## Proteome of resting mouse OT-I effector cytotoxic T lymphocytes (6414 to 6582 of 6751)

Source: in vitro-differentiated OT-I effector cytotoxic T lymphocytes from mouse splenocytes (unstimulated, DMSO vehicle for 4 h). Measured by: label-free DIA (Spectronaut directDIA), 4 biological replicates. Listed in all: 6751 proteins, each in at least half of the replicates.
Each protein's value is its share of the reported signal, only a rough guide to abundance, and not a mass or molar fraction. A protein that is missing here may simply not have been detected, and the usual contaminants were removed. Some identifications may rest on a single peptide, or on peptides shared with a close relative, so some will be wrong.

| rank | symbol | accession | name | abundance (ppm) | found in |
| --- | --- | --- | --- | --- | --- |
| 6414 | Cep57 | Q8CEE0 | Centrosomal protein of 57 kDa | 0.28 | 4/4 |
| 6415 | Rmi1 | Q9D4G9 | RecQ-mediated genome instability protein 1 | 0.28 | 4/4 |
| 6416 | Q5EBG8 | Q5EBG8 | Uncharacterized protein C1orf50 homolog | 0.28 | 4/4 |
| 6417 | Piga | Q64323 | Phosphatidylinositol N-acetylglucosaminyltransferase subunit A | 0.28 | 4/4 |
| 6418 | Palm | Q9Z0P4 | Paralemmin-1 | 0.28 | 4/4 |
| 6419 | Hmgcr | Q01237 | 3-hydroxy-3-methylglutaryl-coenzyme A reductase | 0.28 | 4/4 |
| 6420 | A0A087WS16 | A0A087WS16 | Collagen, type VI, alpha 3 | 0.28 | 3/4 |
| 6421 | Ptdss2 | Q9Z1X2 | Phosphatidylserine synthase 2 | 0.28 | 3/4 |
| 6422 | Tmem208 | Q9CR96 | Transmembrane protein 208 | 0.28 | 4/4 |
| 6423 | Ddhd2 | Q80Y98 | Triacylglycerol hydrolase DDHD2 | 0.28 | 4/4 |
| 6424 | Ofd1 | Q80Z25 | Centriole and centriolar satellite protein OFD1 | 0.28 | 4/4 |
| 6425 | Mcee | Q9D1I5 | Methylmalonyl-CoA epimerase, mitochondrial | 0.28 | 4/4 |
| 6426 | Znf787 | Q8BIF9 | Zinc finger protein 787 | 0.28 | 4/4 |
| 6427 | Ptprs | B0V2N1 | Receptor-type tyrosine-protein phosphatase S | 0.28 | 4/4 |
| 6428 | Acsl6 | Q91WC3 | Long-chain-fatty-acid--CoA ligase 6 | 0.28 | 4/4 |
| 6429 | Lrrc8d | Q8BGR2 | Volume-regulated anion channel subunit LRRC8D | 0.27 | 4/4 |
| 6430 | Rcbtb2 | Q99LJ7 | RCC1 and BTB domain-containing protein 2 | 0.27 | 4/4 |
| 6431 | Arap2 | Q8BZ05 | Arf-GAP with Rho-GAP domain, ANK repeat and PH domain-containing protein 2 | 0.27 | 4/4 |
| 6432 | Snrnp35 | Q9D384 | U11/U12 small nuclear ribonucleoprotein 35 kDa protein | 0.27 | 4/4 |
| 6433 | Edrf1 | Q6GQV7 | Erythroid differentiation-related factor 1 | 0.27 | 4/4 |
| 6434 | Mastl | Q8C0P0 | Serine/threonine-protein kinase greatwall | 0.27 | 4/4 |
| 6435 | Paqr4 | Q9JJE4 | Progestin and adipoQ receptor family member 4 | 0.27 | 4/4 |
| 6436 | Mlx | O08609 | Max-like protein X | 0.27 | 4/4 |
| 6437 | Tmem50b | Q9D1X9 | Transmembrane protein 50B | 0.27 | 4/4 |
| 6438 | Fyco1 | Q8VDC1 | FYVE and coiled-coil domain-containing protein 1 | 0.27 | 4/4 |
| 6439 | Hmces | Q8R1M0 | Abasic site processing protein HMCES | 0.26 | 4/4 |
| 6440 | Slc4a2 | P13808 | Anion exchange protein 2 | 0.26 | 4/4 |
| 6441 | Ier5 | O89113 | Immediate early response gene 5 protein | 0.26 | 4/4 |
| 6442 | Il1rap | Q61730 | Interleukin-1 receptor accessory protein | 0.26 | 4/4 |
| 6443 | Pphln1 | Q8K2H1 | Periphilin-1 | 0.26 | 4/4 |
| 6444 | Ung | P97931 | Uracil-DNA glycosylase | 0.26 | 4/4 |
| 6445 | Znhit2 | Q9QY66 | Zinc finger HIT domain-containing protein 2 | 0.26 | 4/4 |
| 6446 | Slc35d1 | A2AKQ0 | Nucleotide sugar transporter SLC35D1 | 0.26 | 3/4 |
| 6447 | Trim30a | P15533 | Tripartite motif-containing protein 30A | 0.26 | 4/4 |
| 6448 | Fbxo11 | Q7TPD1 | F-box only protein 11 | 0.26 | 4/4 |
| 6449 | Slc23a2 | Q9EPR4 | Solute carrier family 23 member 2 | 0.26 | 3/4 |
| 6450 | Tmc6 | Q7TN60 | Transmembrane channel-like protein 6 | 0.26 | 4/4 |
| 6451 | Gas2l3 | Q3UWW6 | GAS2-like protein 3 | 0.26 | 4/4 |
| 6452 | Hdac10 | Q6P3E7 | Polyamine deacetylase HDAC10 | 0.26 | 4/4 |
| 6453 | Rft1 | Q8C3B8 | Man(5)GlcNAc(2)-PP-dolichol translocation protein RFT1 | 0.26 | 4/4 |
| 6454 | Asxl2 | Q8BZ32 | Putative Polycomb group protein ASXL2 | 0.25 | 4/4 |
| 6455 | Fuom | Q8R2K1 | Fucose mutarotase | 0.25 | 4/4 |
| 6456 | Hopx | Q8R1H0 | Homeodomain-only protein | 0.25 | 3/4 |
| 6457 | Mgarp | Q8VI64 | Protein MGARP | 0.25 | 4/4 |
| 6458 | Wdr13 | Q91V09 | WD repeat-containing protein 13 | 0.25 | 4/4 |
| 6459 | Ptbp2 | Q91Z31 | Polypyrimidine tract-binding protein 2 | 0.25 | 4/4 |
| 6460 | Eef2kmt | Q3UZW7 | Protein-lysine N-methyltransferase EEF2KMT | 0.25 | 4/4 |
| 6461 | Pxmp4 | Q9JJW0 | Peroxisomal membrane protein 4 | 0.25 | 4/4 |
| 6462 | Tmem94 | Q7TSH8 | Transmembrane protein 94 | 0.25 | 4/4 |
| 6463 | Ppp1r13b | Q62415 | Apoptosis-stimulating of p53 protein 1 | 0.24 | 4/4 |
| 6464 | Mto1 | Q923Z3 | 5-taurinomethyluridine-[tRNA] synthase subunit MTO1, mitochondrial | 0.24 | 4/4 |
| 6465 | Cenpp | Q9CZ92 | Centromere protein P | 0.24 | 4/4 |
| 6466 | Triap1 | Q9D8Z2 | TP53-regulated inhibitor of apoptosis 1 | 0.24 | 4/4 |
| 6467 | Ndufab1 | Q9CR21 | Acyl carrier protein, mitochondrial | 0.24 | 4/4 |
| 6468 | Ddit4 | Q9D3F7 | DNA damage-inducible transcript 4 protein | 0.24 | 4/4 |
| 6469 | Echdc2 | Q3TLP5 | Enoyl-CoA hydratase domain-containing protein 2, mitochondrial | 0.24 | 4/4 |
| 6470 | Lyz1 | P17897 | Lysozyme C-1 | 0.24 | 3/4 |
| 6471 | Mxra7 | Q9CZH7 | Matrix-remodeling-associated protein 7 | 0.24 | 4/4 |
| 6472 | Ift20 | Q61025 | Intraflagellar transport protein 20 homolog | 0.24 | 4/4 |
| 6473 | Birc2 | Q62210 | Baculoviral IAP repeat-containing protein 2 | 0.24 | 4/4 |
| 6474 | Gatad1 | Q920S3 | GATA zinc finger domain-containing protein 1 | 0.24 | 4/4 |
| 6475 | Fem1b | Q9Z2G0 | Protein fem-1 homolog B | 0.24 | 4/4 |
| 6476 | Mnt | O08789 | Max-binding protein MNT | 0.23 | 4/4 |
| 6477 | Mapk11 | Q9WUI1 | Mitogen-activated protein kinase 11 | 0.23 | 4/4 |
| 6478 | Utp14b | Q6EJB6 | U3 small nucleolar RNA-associated protein 14 homolog B | 0.23 | 4/4 |
| 6479 | Uqcc5 | Q8C1Q6 | Ubiquinol-cytochrome c reductase complex assembly factor 5 | 0.23 | 3/4 |
| 6480 | Nacad | Q5SWP3 | NAC-alpha domain-containing protein 1 | 0.23 | 4/4 |
| 6481 | Znf354c | Q571J5 | Zinc finger protein 354C | 0.23 | 3/4 |
| 6482 | Tyw3 | Q8BSA9 | tRNA wybutosine-synthesizing protein 3 homolog | 0.23 | 4/4 |
| 6483 | A2A7T8 | A2A7T8 | Zinc finger, MYM domain-containing 1 | 0.23 | 3/4 |
| 6484 | Jade2 | Q6ZQF7 | E3 ubiquitin-protein ligase Jade-2 | 0.23 | 4/4 |
| 6485 | Slc43a2 | Q8CGA3 | Large neutral amino acids transporter small subunit 4 | 0.23 | 4/4 |
| 6486 | Rnasel | Q05921 | 2-5A-dependent ribonuclease | 0.23 | 4/4 |
| 6487 | Unkl | Q5FWH2 | Putative E3 ubiquitin-protein ligase UNKL | 0.23 | 4/4 |
| 6488 | Tmem175 | Q9CXY1 | Endosomal/lysosomal proton channel TMEM175 | 0.23 | 4/4 |
| 6489 | Fam221a | Q8C790 | Protein FAM221A | 0.23 | 4/4 |
| 6490 | Them4 | Q3UUI3 | Acyl-coenzyme A thioesterase THEM4 | 0.23 | 4/4 |
| 6491 | Csf2 | P01587 | Granulocyte-macrophage colony-stimulating factor | 0.23 | 2/4 |
| 6492 | Smim11 | Q99J19 | Small integral membrane protein 11 | 0.22 | 4/4 |
| 6493 | Xrcc4 | Q924T3 | DNA repair protein XRCC4 | 0.22 | 2/4 |
| 6494 | Rsrp1 | Q3UC65 | Arginine/serine-rich protein 1 | 0.22 | 2/4 |
| 6495 | Dtl | Q3TLR7 | Denticleless protein homolog | 0.22 | 4/4 |
| 6496 | Cdk19 | Q8BWD8 | Cyclin-dependent kinase 19 | 0.22 | 4/4 |
| 6497 | Ccdc92 | Q8VDN4 | Coiled-coil domain-containing protein 92 | 0.22 | 4/4 |
| 6498 | Tgoln1/Tgoln2 | Q62313 | Trans-Golgi network integral membrane protein 1 | 0.22 | 4/4 |
| 6499 | Eef2k | O08796 | Eukaryotic elongation factor 2 kinase | 0.22 | 4/4 |
| 6500 | Cdin1 | Q3U4G0 | CDAN1-interacting nuclease 1 | 0.22 | 4/4 |
| 6501 | Depdc1b | Q8BH88 | DEP domain-containing protein 1B | 0.22 | 4/4 |
| 6502 | Ucp2 | P70406 | Dicarboxylate carrier UCP2 | 0.22 | 4/4 |
| 6503 | Wdr62 | Q3U3T8 | WD repeat-containing protein 62 | 0.21 | 4/4 |
| 6504 | Taf3 | Q5HZG4 | Transcription initiation factor TFIID subunit 3 | 0.21 | 4/4 |
| 6505 | Pop7 | Q9DCH2 | Ribonuclease P protein subunit p20 | 0.21 | 4/4 |
| 6506 | Tmco4 | Q91WU4 | Transmembrane and coiled-coil domain-containing protein 4 | 0.21 | 4/4 |
| 6507 | Leng1 | Q9DB98 | Leukocyte receptor cluster member 1 homolog | 0.21 | 4/4 |
| 6508 | Spint2 | Q9WU03 | Kunitz-type protease inhibitor 2 | 0.21 | 4/4 |
| 6509 | Rad54l | P70270 | DNA repair and recombination protein RAD54-like | 0.21 | 4/4 |
| 6510 | Lrp10 | Q7TQH7 | Low-density lipoprotein receptor-related protein 10 | 0.2 | 3/4 |
| 6511 | Mink1 | Q9JM52 | Misshapen-like kinase 1 | 0.2 | 4/4 |
| 6512 | Plxdc2 | Q9DC11 | Plexin domain-containing protein 2 | 0.2 | 4/4 |
| 6513 | Ncoa7 | Q6DFV7 | Nuclear receptor coactivator 7 | 0.2 | 4/4 |
| 6514 | Pglyrp2 | Q8VCS0 | N-acetylmuramoyl-L-alanine amidase | 0.2 | 4/4 |
| 6515 | Slc9a6 | A1L3P4 | Sodium/hydrogen exchanger 6 | 0.2 | 3/4 |
| 6516 | Stk16 | O88697 | Serine/threonine-protein kinase 16 | 0.2 | 4/4 |
| 6517 | Gpr143 | P70259 | G-protein coupled receptor 143 | 0.2 | 4/4 |
| 6518 | Aktip | Q64362 | AKT-interacting protein | 0.2 | 3/4 |
| 6519 | Cenpn | Q9CZW2 | Centromere protein N | 0.2 | 4/4 |
| 6520 | Epx | P49290 | Eosinophil peroxidase | 0.19 | 4/4 |
| 6521 | Q99KU6 | Q99KU6 | Bombesin receptor-activated protein C6orf89 homolog | 0.19 | 4/4 |
| 6522 | Arhgef39 | Q66JY6 | Rho guanine nucleotide exchange factor 39 | 0.19 | 4/4 |
| 6523 | Bst1 | Q64277 | ADP-ribosyl cyclase/cyclic ADP-ribose hydrolase 2 | 0.19 | 4/4 |
| 6524 | Q8K207 | Q8K207 | Uncharacterized protein C1orf21 homolog | 0.19 | 3/4 |
| 6525 | Tyw5 | A2RSX7 | tRNA wybutosine-synthesizing protein 5 | 0.19 | 4/4 |
| 6526 | Wdr47 | Q8CGF6 | WD repeat-containing protein 47 | 0.19 | 4/4 |
| 6527 | Dennd6a | Q8BH65 | Protein DENND6A | 0.19 | 3/4 |
| 6528 | Tom1l2 | Q5SRX1 | TOM1-like protein 2 | 0.19 | 4/4 |
| 6529 | Cdk5rap1 | Q8BTW8 | Mitochondrial tRNA methylthiotransferase CDK5RAP1 | 0.18 | 4/4 |
| 6530 | Tmem161a | Q8VCA6 | Transmembrane protein 161A | 0.18 | 4/4 |
| 6531 | Abhd13 | Q80UX8 | Protein ABHD13 | 0.18 | 4/4 |
| 6532 | Leprot | O89013 | Leptin receptor gene-related protein | 0.18 | 4/4 |
| 6533 | Renbp | P82343 | N-acylglucosamine 2-epimerase | 0.18 | 4/4 |
| 6534 | Mpp2 | Q9WV34 | MAGUK p55 subfamily member 2 | 0.18 | 4/4 |
| 6535 | Dctd | Q8K2D6 | Deoxycytidylate deaminase | 0.18 | 4/4 |
| 6536 | N4bp1 | Q6A037 | NEDD4-binding protein 1 | 0.18 | 4/4 |
| 6537 | Mtnd5 | P03921 | NADH-ubiquinone oxidoreductase chain 5 | 0.18 | 4/4 |
| 6538 | Slc39a4 | Q78IQ7 | Zinc transporter ZIP4 | 0.18 | 4/4 |
| 6539 | Armc5 | Q5EBP3 | Armadillo repeat-containing protein 5 | 0.18 | 4/4 |
| 6540 | Cnnm3 | Q32NY4 | Metal transporter CNNM3 | 0.18 | 4/4 |
| 6541 | Egr3 | P43300 | Early growth response protein 3 | 0.18 | 4/4 |
| 6542 | Prag1 | Q571I4 | Inactive tyrosine-protein kinase PRAG1 | 0.18 | 4/4 |
| 6543 | Cdh1 | P09803 | Cadherin-1 | 0.17 | 4/4 |
| 6544 | Cd151 | O35566 | CD151 antigen | 0.17 | 4/4 |
| 6545 | Ric1 | Q69ZJ7 | Guanine nucleotide exchange factor subunit RIC1 | 0.17 | 4/4 |
| 6546 | Gtpbp8 | Q9CY28 | GTP-binding protein 8 | 0.17 | 4/4 |
| 6547 | Tspyl1 | O88852 | Testis-specific Y-encoded-like protein 1 | 0.17 | 4/4 |
| 6548 | Tnfsf9 | P41274 | Tumor necrosis factor ligand superfamily member 9 | 0.17 | 4/4 |
| 6549 | Msantd2 | Q6NZR2 | Myb/SANT-like DNA-binding domain-containing protein 2 | 0.17 | 4/4 |
| 6550 | Q6XZL8 | Q6XZL8 | Histone-lysine N-methyltransferase, H3 lysine-79 specific | 0.17 | 4/4 |
| 6551 | Ccne1 | Q61457 | G1/S-specific cyclin-E1 | 0.17 | 4/4 |
| 6552 | Foxred1 | Q3TQB2 | FAD-dependent oxidoreductase domain-containing protein 1 | 0.17 | 4/4 |
| 6553 | Atn1 | O35126 | Atrophin-1 | 0.17 | 4/4 |
| 6554 | Pear1 | Q8VIK5 | Platelet endothelial aggregation receptor 1 | 0.17 | 4/4 |
| 6555 | Camlg | P49070 | Guided entry of tail-anchored proteins factor CAMLG | 0.17 | 4/4 |
| 6556 | Rinl | Q80UW3 | Ras and Rab interactor-like protein | 0.17 | 4/4 |
| 6557 | Farp1 | F8VPU2 | FERM, ARHGEF and pleckstrin domain-containing protein 1 | 0.17 | 4/4 |
| 6558 | Fanca | Q9JL70 | Fanconi anemia group A protein homolog | 0.17 | 4/4 |
| 6559 | Map2k5 | Q9WVS7 | Dual specificity mitogen-activated protein kinase kinase 5 | 0.16 | 4/4 |
| 6560 | Q9CWU4 | Q9CWU4 | UPF0690 protein C1orf52 homolog | 0.16 | 4/4 |
| 6561 | Znf451 | Q8C0P7 | E3 SUMO-protein ligase ZNF451 | 0.16 | 4/4 |
| 6562 | Npat | Q8BMA5 | Protein NPAT | 0.16 | 4/4 |
| 6563 | Abhd15 | Q5F2F2 | Protein ABHD15 | 0.16 | 3/4 |
| 6564 | Cep72 | Q9D3R3 | Centrosomal protein of 72 kDa | 0.16 | 4/4 |
| 6565 | Gfi1b/Gfi1 | O70237 | Zinc finger protein Gfi-1b | 0.16 | 4/4 |
| 6566 | Tnfrsf22 | Q9ER62 | Tumor necrosis factor receptor superfamily member 22 | 0.15 | 4/4 |
| 6567 | Ccp110 | Q7TSH4 | Centriolar coiled-coil protein of 110 kDa | 0.15 | 3/4 |
| 6568 | Pibf1 | E9Q6K3 | Progesterone immunomodulatory-binding factor 1 | 0.15 | 4/4 |
| 6569 | Inpp5k | Q8C5L6 | Inositol polyphosphate 5-phosphatase K | 0.15 | 4/4 |
| 6570 | Cenpo | Q8K015 | Centromere protein O | 0.15 | 4/4 |
| 6571 | Nfic/Nfia | P70255 | Nuclear factor 1 C-type | 0.15 | 4/4 |
| 6572 | Tmem35b | Q3U0Y2 | Transmembrane protein 35B | 0.15 | 4/4 |
| 6573 | Slc38a9 | Q8BGD6 | Neutral amino acid transporter 9 | 0.14 | 3/4 |
| 6574 | Ap3m2 | Q8R2R9 | AP-3 complex subunit mu-2 | 0.14 | 3/4 |
| 6575 | Mms22l | B1AUR6 | Protein MMS22-like | 0.14 | 4/4 |
| 6576 | Agpat2 | Q8K3K7 | 1-acyl-sn-glycerol-3-phosphate acyltransferase beta | 0.14 | 3/4 |
| 6577 | Foxj3 | Q8BUR3 | Forkhead box protein J3 | 0.14 | 4/4 |
| 6578 | Isoc2b | Q9DCC7 | Isochorismatase domain-containing protein 2B | 0.14 | 4/4 |
| 6579 | Zdhhc15 | Q8BGJ0 | Palmitoyltransferase ZDHHC15 | 0.14 | 4/4 |
| 6580 | Ankrd11 | E9Q4F7 | Ankyrin repeat domain-containing protein 11 | 0.14 | 4/4 |
| 6581 | Tpmt | O55060 | Thiopurine S-methyltransferase | 0.14 | 4/4 |
| 6582 | Gstt1 | Q64471 | Glutathione S-transferase theta-1 | 0.14 | 4/4 |